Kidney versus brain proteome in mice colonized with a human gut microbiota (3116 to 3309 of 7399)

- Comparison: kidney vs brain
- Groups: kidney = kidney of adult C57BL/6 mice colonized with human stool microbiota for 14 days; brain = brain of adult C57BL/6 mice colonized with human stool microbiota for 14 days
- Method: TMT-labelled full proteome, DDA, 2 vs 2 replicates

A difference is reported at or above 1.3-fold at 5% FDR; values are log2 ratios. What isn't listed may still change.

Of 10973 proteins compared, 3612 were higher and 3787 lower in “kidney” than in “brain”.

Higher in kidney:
- H3f4, Histone H3 [A0A8I4SYN6]  +1.0, 2/2 agree
- Mapkapk3, MAP kinase-activated protein kinase 3 [Q3UMW7]  +1.0, 2/2 agree
- Matn2, Matrilin-2 [O08746]  +1.0, 2/2 agree
- Cpn2, Carboxypeptidase N subunit 2 [Q9DBB9]  +1.0, 2/2 agree
- Pdzd11, PDZ domain-containing protein 11 [Q9CZG9]  +1.0, 2/2 agree
- B3GNT2, N-acetyllactosaminide beta-1,3-N-acetylglucosaminyltransferase 2 [Q9Z222]  +1.0, 2/2 agree
- Ptbp3, Polypyrimidine tract-binding protein 3 [Q8BHD7]  +1.0, 2/2 agree
- Znf431, Zinc finger protein 431 [E9QAG8]  +1.0, 2/2 agree
- Tcea3, Transcription elongation factor A protein 3 [P23881]  +1.0, 2/2 agree
- Ptcd3, Small ribosomal subunit protein mS39 [Q14C51]  +1.0, 2/2 agree
- Mindy3, Ubiquitin carboxyl-terminal hydrolase MINDY-3 [Q9CV28]  +1.0, 2/2 agree
- Hdhd5, Haloacid dehalogenase-like hydrolase domain-containing 5 [Q91WM2]  +1.0, 2/2 agree
- P01843, Ig lambda-1 chain C region  +1.0, 2/2 agree
- Mrpl17, Large ribosomal subunit protein bL17m [Q9D8P4]  +1.0, 2/2 agree
- Unc119b, Protein unc-119 homolog B [Q8C4B4]  +1.0, 2/2 agree
- Mbl2, Mannose-binding protein C [P41317]  +1.0, 2/2 agree
- Ppp2r3a, 3222402P14Rik protein [B2RXC8]  +1.0, 2/2 agree
- Tpcn1, Two pore calcium channel protein 1 [Q9EQJ0]  +1.0, 2/2 agree
- C7, Complement component C7 [D3YXF5]  +1.0, 2/2 agree
- Samhd1, Deoxynucleoside triphosphate triphosphohydrolase SAMHD1 [Q60710]  +1.0, 2/2 agree
- Mrps7, Small ribosomal subunit protein uS7m [Q80X85]  +1.0, 2/2 agree
- Ginm1, Glycoprotein integral membrane protein 1 [Q91WR6]  +1.0, 2/2 agree
- Ppif, Peptidyl-prolyl cis-trans isomerase F, mitochondrial [Q99KR7]  +1.0, 2/2 agree
- Pus10, tRNA pseudouridine synthase Pus10 [Q9D3U0]  +1.0, 2/2 agree
- Cyb5rl, NADH-cytochrome b5 reductase-like [B1AS42]  +1.0, 2/2 agree
- Kif16b, Kinesin-like protein KIF16B [B1AVY7]  +1.0, 2/2 agree
- Stk38, Serine/threonine-protein kinase 38 [Q91VJ4]  +1.0, 2/2 agree
- Mrps21, Small ribosomal subunit protein bS21m [P58059]  +1.0, 2/2 agree
- Erlin2, Erlin-2 [Q8BFZ9]  +1.0, 2/2 agree
- G3bp1, Ras GTPase-activating protein-binding protein 1 [P97855]  +1.0, 2/2 agree
- P33monox, Putative monooxygenase p33MONOX [Q9DBN4]  +1.0, 2/2 agree
- Txn2, Thioredoxin, mitochondrial [P97493]  +1.0, 2/2 agree
- Ltf, Lactotransferrin [P08071]  +1.0, 2/2 agree
- Fgd5, FYVE, RhoGEF and PH domain-containing protein 5 [Q80UZ0]  +1.0, 2/2 agree
- Tmem70, Transmembrane protein 70, mitochondrial [Q921N7]  +1.0, 2/2 agree
- Mrpl30, Large ribosomal subunit protein uL30m [Q9D7N6]  +1.0, 2/2 agree
- Xpnpep3, Xaa-Pro aminopeptidase 3 [B7ZMP1]  +1.0, 2/2 agree
- Nuak2, NUAK family SNF1-like kinase 2 [Q8BZN4]  +1.0, 2/2 agree
- Pyhin1, Pyrin and HIN domain-containing protein 1 [Q8BV49]  +1.0, 2/2 agree
- Aldh3a2, Aldehyde dehydrogenase family 3 member A2 [P47740]  +1.0, 2/2 agree
- Igf2r, Cation-independent mannose-6-phosphate receptor [Q07113]  +1.0, 2/2 agree
- Abitram, Protein Abitram [Q80ZQ9]  +1.0, 2/2 agree
- Xpc, DNA repair protein complementing XP-C cells homolog [P51612]  +1.0, 2/2 agree
- Ikbip, Inhibitor of nuclear factor kappa-B kinase-interacting protein [Q9DBZ1]  +1.0, 2/2 agree
- Mrpl46, Large ribosomal subunit protein mL46 [Q9EQI8]  +1.0, 2/2 agree
- Ndufaf8, NADH dehydrogenase [ubiquinone] 1 alpha subcomplex assembly factor 8 [A2AMZ4]  +1.0, 2/2 agree
- Proc, Vitamin K-dependent protein C [P33587]  +1.0, 2/2 agree
- Mrpl52, Large ribosomal subunit protein mL52 [Q9D0Y8]  +1.0, 2/2 agree
- St6gal1, Beta-galactoside alpha-2,6-sialyltransferase 1 [Q64685]  +1.0, 2/2 agree
- Plekha8, Pleckstrin homology domain-containing family A member 8 [Q80W71]  +1.0, 2/2 agree
- Mmaa, Methylmalonic aciduria type A homolog, mitochondrial [Q8C7H1]  +1.0, 2/2 agree
- Copa, Coatomer subunit alpha [Q8CIE6]  +1.0, 2/2 agree
- Hsdl2, Hydroxysteroid dehydrogenase-like protein 2 [Q2TPA8]  +1.0, 2/2 agree
- Atox1, Copper transport protein ATOX1 [O08997]  +1.0, 2/2 agree
- Slc38a10, Solute carrier family 38 member 10 [Q5I012]  +1.0, 2/2 agree
- Rdh16f2, Cis-retinol/3alpha hydroxysterol short-chain dehydrogenase-like protein [Q8K3M1]  +1.0, 2/2 agree
- Cox19, Cytochrome c oxidase assembly protein COX19 [Q8K0C8]  +1.0, 2/2 agree
- Helb, DNA helicase B [Q6NVF4]  +1.0, 2/2 agree
- Slc25a39, Mitochondrial glutathione transporter SLC25A39 [Q9D8K8]  +1.0, 2/2 agree
- Cdh5, Cadherin-5 [P55284]  +1.0, 2/2 agree
- Mrps28, Small ribosomal subunit protein bS1m [Q9CY16]  +1.0, 2/2 agree
- Bloc1s5, Biogenesis of lysosome-related organelles complex 1 subunit 5 [Q8R015]  +1.0, 2/2 agree
- Nfs1, Cysteine desulfurase [Q9Z1J3]  +1.0, 2/2 agree
- Paxip1, PAX-interacting protein 1 [Q6NZQ4]  +1.0, 2/2 agree
- Nucb1, Nucleobindin-1 [Q02819]  +1.0, 2/2 agree
- Atpsckmt, ATP synthase subunit C lysine N-methyltransferase [Q9D1Z3]  +1.0, 2/2 agree
- Acacb, Acetyl-CoA carboxylase 2 [E9Q4Z2]  +1.0, 2/2 agree
- Mrpl55, Large ribosomal subunit protein mL55 [Q9CZ83]  +1.0, 2/2 agree
- Pnp2, Purine nucleoside phosphorylase [Q9D8C9]  +1.0, 2/2 agree
- Yme1l1, ATP-dependent zinc metalloprotease YME1L1 [O88967]  +1.0, 2/2 agree
- Cyp4a10, Cytochrome P450 4A10 [O88833]  +1.0, 2/2 agree
- Mrps34, Small ribosomal subunit protein mS34 [Q9JIK9]  +1.0, 2/2 agree
- Slc52a2, Solute carrier family 52, riboflavin transporter, member 2 [Q9D8F3]  +1.0, 2/2 agree
- Snx6, Sorting nexin-6 [Q6P8X1]  +1.0, 2/2 agree
- Mrpl42, Large ribosomal subunit protein mL42 [Q9CPV3]  +1.0, 2/2 agree
- Rab11fip4, Rab11 family-interacting protein 4 [Q8BQP8]  +1.0, 2/2 agree
- Gatad2a, Transcriptional repressor p66 alpha [Q8CHY6]  +1.0, 2/2 agree
- Tmed1, Transmembrane emp24 domain-containing protein 1 [Q3V009]  +1.0, 2/2 agree
- Prss23, Serine protease 23 [Q9D6X6]  +1.0, 2/2 agree
- Ciao2a, Cytosolic iron-sulfur assembly component 2A [Q9DCL2]  +1.0, 2/2 agree
- Mrpl28, Large ribosomal subunit protein bL28m [Q9D1B9]  +1.0, 2/2 agree
- Fam234a, Protein FAM234A [Q8C0Z1]  +1.0, 2/2 agree
- Mrpl21, Large ribosomal subunit protein bL21m [Q9D1N9]  +1.0, 2/2 agree
- Rhot2, Mitochondrial Rho GTPase 2 [Q8JZN7]  +1.0, 2/2 agree
- Igha, Immunoglobulin heavy constant alpha [A0A0A6YXW6]  +1.0, 2/2 agree
- Itprip, Inositol 1,4,5-trisphosphate receptor-interacting protein [Q3TNL8]  +1.0, 2/2 agree
- Rapgef3, Rap guanine nucleotide exchange factor 3 [Q8VCC8]  +1.0, 2/2 agree
- Fcgr2, Low affinity immunoglobulin gamma Fc region receptor II [P08101]  +1.0, 2/2 agree
- Cyp4f13, Cytochrome P450 CYP4F13 [Q99N19]  +1.0, 2/2 agree
- Bak1, Bcl-2 homologous antagonist/killer [O08734]  +1.0, 2/2 agree
- Map3k2, Mitogen-activated protein kinase kinase kinase 2 [Q61083]  +1.0, 2/2 agree
- Gal3st1, Galactosylceramide sulfotransferase [Q9JHE4]  +1.0, 2/2 agree
- Efcc1, EF-hand and coiled-coil domain-containing protein 1 [Q9JJF6]  +1.0, 2/2 agree
- Poldip2, Polymerase delta-interacting protein 2 [Q91VA6]  +1.0, 2/2 agree
- Mrpl20, Large ribosomal subunit protein bL20m [Q9CQL4]  +1.0, 2/2 agree
- Tinagl1, Tubulointerstitial nephritis antigen-like [Q99JR5]  +1.0, 2/2 agree
- Myh11, Myosin-11 [O08638]  +1.0, 2/2 agree

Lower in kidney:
- Ppp1r14c, Protein phosphatase 1 regulatory subunit 14C [Q8R4S0]  -1.4, 2/2 agree
- Slc9a9, Sodium/hydrogen exchanger 9 [Q8BZ00]  -1.4, 2/2 agree
- Dock3, Dedicator of cytokinesis protein 3 [Q8CIQ7]  -1.4, 2/2 agree
- C2cd4c, C2 calcium-dependent domain-containing protein 4C [Q5HZI2]  -1.4, 2/2 agree
- Paqr8, Membrane progestin receptor beta [Q80ZE5]  -1.4, 2/2 agree
- Rab2b, Ras-related protein Rab-2B [P59279]  -1.4, 2/2 agree
- Prickle1, Prickle-like protein 1 [Q3U5C7]  -1.4, 2/2 agree
- Tiam1, Rho guanine nucleotide exchange factor TIAM1 [Q60610]  -1.4, 2/2 agree
- Pcdh1, Protocadherin 1 [Q8CFX3]  -1.4, 2/2 agree
- Lpcat1, Lysophosphatidylcholine acyltransferase 1 [Q3TFD2]  -1.4, 2/2 agree
- Rnf170, E3 ubiquitin-protein ligase RNF170 [Q8CBG9]  -1.4, 2/2 agree
- Atp6ap2, Renin receptor [Q9CYN9]  -1.4, 2/2 agree
- Lrrtm2, Leucine-rich repeat transmembrane neuronal protein 2 [Q8BGA3]  -1.4, 2/2 agree
- Nrbp2, Nuclear receptor-binding protein 2 [Q91V36]  -1.4, 2/2 agree
- Cirbp, Cold-inducible RNA-binding protein [P60824]  -1.4, 2/2 agree
- Vcpip1, Deubiquitinating protein VCPIP1 [Q8CDG3]  -1.4, 2/2 agree
- Gpsm1, G-protein-signaling modulator 1 [Q6IR34]  -1.4, 2/2 agree
- Dpy19l1, Protein C-mannosyl-transferase DPY19L1 [A6X919]  -1.4, 2/2 agree
- Nav1, Neuron navigator 1 [Q8CH77]  -1.4, 2/2 agree
- Ppp2r5c, Serine/threonine-protein phosphatase 2A 56 kDa regulatory subunit gamma isoform [Q60996]  -1.4, 2/2 agree
- Srpk2, SRSF protein kinase 2 [O54781]  -1.4, 2/2 agree
- Fat2, Protocadherin Fat 2 [Q5F226]  -1.4, 2/2 agree
- Sema7a, Semaphorin-7A [Q9QUR8]  -1.4, 2/2 agree
- Ywhaz, 14-3-3 protein zeta/delta [P63101]  -1.4, 2/2 agree
- Unc79, Protein unc-79 homolog [Q0KK59]  -1.4, 2/2 agree
- Abca5, Cholesterol transporter ABCA5 [Q8K448]  -1.4, 2/2 agree
- Apod, Apolipoprotein D [P51910]  -1.4, 2/2 agree
- Glcci1, Glucocorticoid-induced transcript 1 protein [Q8K3I9]  -1.4, 2/2 agree
- Gprin3, G protein-regulated inducer of neurite outgrowth 3 [Q8BWS5]  -1.4, 2/2 agree
- Hcn3, Potassium/sodium hyperpolarization-activated cyclic nucleotide-gated channel 3 [O88705]  -1.4, 2/2 agree
- Arsa, Arylsulfatase A [P50428]  -1.4, 2/2 agree
- Itpk1, Inositol-tetrakisphosphate 1-kinase [Q8BYN3]  -1.4, 2/2 agree
- Kctd4, BTB/POZ domain-containing protein KCTD4 [Q9D7X1]  -1.4, 2/2 agree
- Vwa5b1, von Willebrand factor A domain-containing protein 5B1 [A9Z1V5]  -1.4, 2/2 agree
- Ube2d1, Ubiquitin-conjugating enzyme E2 D1 [P61080]  -1.4, 2/2 agree
- Sh3kbp1, SH3 domain-containing kinase-binding protein 1 [Q8R550]  -1.4, 2/2 agree
- Nrip2, Nuclear receptor-interacting protein 2 [Q9JHR9]  -1.4, 2/2 agree
- Col25a1, Collagen alpha-1(XXV) chain [Q99MQ5]  -1.4, 2/2 agree
- Magi1, Membrane-associated guanylate kinase, WW and PDZ domain-containing protein 1 [Q6RHR9]  -1.4, 2/2 agree
- Otub1, Ubiquitin thioesterase OTUB1 [Q7TQI3]  -1.4, 2/2 agree
- Rnf126, E3 ubiquitin-protein ligase RNF126 [Q91YL2]  -1.4, 2/2 agree
- Rabep1, Rab GTPase-binding effector protein 1 [O35551]  -1.4, 2/2 agree
- Trpc4, Short transient receptor potential channel 4 [Q9QUQ5]  -1.4, 2/2 agree
- Abhd12, Lysophosphatidylserine lipase ABHD12 [Q99LR1]  -1.4, 2/2 agree
- Them6, Protein THEM6 [Q80ZW2]  -1.4, 2/2 agree
- Asap2, Arf-GAP with SH3 domain, ANK repeat and PH domain-containing protein 2 [Q7SIG6]  -1.4, 2/2 agree
- Iqsec3, IQ motif and SEC7 domain-containing protein 3 [Q3TES0]  -1.4, 2/2 agree
- Ppp1r14a, Protein phosphatase 1 regulatory subunit 14A [Q91VC7]  -1.4, 2/2 agree
- Slc25a23, Mitochondrial adenyl nucleotide antiporter SLC25A23 [Q6GQS1]  -1.4, 2/2 agree
- Tpbgl, Trophoblast glycoprotein-like [Q8C013]  -1.4, 2/2 agree
- Ogfod1, Prolyl 3-hydroxylase OGFOD1 [Q3U0K8]  -1.4, 2/2 agree
- Sec61a2, Protein transport protein Sec61 subunit alpha isoform 2 [Q9JLR1]  -1.4, 2/2 agree
- Matr3, Matrin-3 [Q8K310]  -1.4, 2/2 agree
- Apba2, Amyloid-beta A4 precursor protein-binding family A member 2 [P98084]  -1.4, 2/2 agree
- Kif3a, Kinesin-like protein KIF3A [P28741]  -1.4, 2/2 agree
- Kiaa1671, Uncharacterized protein KIAA1671 [Q8BRV5]  -1.4, 2/2 agree
- Stx12, Syntaxin-12 [Q9ER00]  -1.4, 2/2 agree
- Clstn1, Calsyntenin-1 [Q9EPL2]  -1.4, 2/2 agree
- Uty, Histone demethylase UTY [P79457]  -1.4, 2/2 agree
- Uxt, Protein UXT [Q9WTZ0]  -1.4, 2/2 agree
- Ttll7, Tubulin polyglutamylase TTLL7 [A4Q9F0]  -1.4, 2/2 agree
- Tox2, TOX high mobility group box family member 2 [A2A472]  -1.4, 2/2 agree
- Crh, Corticoliberin [Q8CIT0]  -1.4, 2/2 agree
- Gdpd5, Glycerophosphodiester phosphodiesterase domain-containing protein 5 [Q640M6]  -1.4, 2/2 agree
- Magee1, Melanoma-associated antigen E1 [Q6PCZ4]  -1.4, 2/2 agree
- Rtn4rl1, Reticulon-4 receptor-like 1 [Q8K0S5]  -1.4, 2/2 agree
- Tecpr2, Tectonin beta-propeller repeat-containing 2 [Q3UH45]  -1.4, 2/2 agree
- Mast3, Microtubule-associated serine/threonine-protein kinase 3 [Q3U214]  -1.4, 2/2 agree
- Syt3, Synaptotagmin-3 [O35681]  -1.4, 2/2 agree
- Lrfn4, Leucine-rich repeat and fibronectin type-III domain-containing protein 4 [Q80XU8]  -1.4, 2/2 agree
- Ywhab, 14-3-3 protein beta/alpha [Q9CQV8]  -1.4, 2/2 agree
- Snx19, Sorting nexin-19 [Q6P4T1]  -1.4, 2/2 agree
- Sac3d1, SAC3 domain-containing protein 1 [A6H687]  -1.4, 2/2 agree
- Ndrg3, Protein NDRG3 [Q9QYF9]  -1.4, 2/2 agree
- Fbrsl1, Fibrosin-like 1 [E9Q9T0]  -1.4, 2/2 agree
- Kif3c, Kinesin-like protein KIF3C [O35066]  -1.4, 2/2 agree
- Cadm4, Cell adhesion molecule 4 [Q8R464]  -1.4, 2/2 agree
- Jam2, Junctional adhesion molecule B [Q9JI59]  -1.3, 2/2 agree
- Git1, ARF GTPase-activating protein GIT1 [Q68FF6]  -1.3, 2/2 agree
- Sbf1, Myotubularin-related protein 5 [Q6ZPE2]  -1.3, 2/2 agree
- Sdk2, Protein sidekick-2 [Q6V4S5]  -1.3, 2/2 agree
- Ctbp1, C-terminal-binding protein 1 [O88712]  -1.3, 2/2 agree
- Sik3, Serine/threonine-protein kinase SIK3 [Q6P4S6]  -1.3, 2/2 agree
- Endod1, Endonuclease domain-containing 1 protein [Q8C522]  -1.3, 2/2 agree
- Nmt2, Glycylpeptide N-tetradecanoyltransferase 2 [O70311]  -1.3, 2/2 agree
- Ccdc74a, Coiled-coil domain-containing 74A [E9Q9U8]  -1.3, 2/2 agree
- Ubtd2, Ubiquitin domain-containing protein 2 [Q6PGH0]  -1.3, 2/2 agree
- Arl6ip5, PRA1 family protein 3 [Q8R5J9]  -1.3, 2/2 agree
- Matn4, Matrilin-4 [O89029]  -1.3, 2/2 agree
- Elmod1, ELMO domain-containing protein 1 [Q3V1U8]  -1.3, 2/2 agree
- Cdc42bpa, Serine/threonine-protein kinase MRCK alpha [Q3UU96]  -1.3, 2/2 agree
- Cdc42ep5, Cdc42 effector protein 5 [Q9Z0X0]  -1.3, 2/2 agree
- Paqr4, Progestin and adipoQ receptor family member 4 [Q9JJE4]  -1.3, 2/2 agree
- Camsap2, Calmodulin-regulated spectrin-associated protein 2 [Q8C1B1]  -1.3, 2/2 agree
- Tcaf1, TRPM8 channel-associated factor 1 [Q8BNE1]  -1.3, 2/2 agree
- Bhlhe22, Class E basic helix-loop-helix protein 22 [Q8C6A8]  -1.3, 2/2 agree
- Rab27b, Ras-related protein Rab-27B [Q99P58]  -1.3, 2/2 agree